## GLXI (Lactoylglutathione lyase) in Glycine max [Q9ZS21]

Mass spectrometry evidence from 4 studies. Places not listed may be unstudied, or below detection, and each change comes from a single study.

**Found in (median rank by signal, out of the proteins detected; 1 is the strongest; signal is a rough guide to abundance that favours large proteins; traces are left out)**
seed: #840 of 3500 (1 study)
alternative protein food: #1100 of 4300 (1 study)
leaf: #770 of 1900 (1 study)
radicle: #1100 of 3100 (1 study)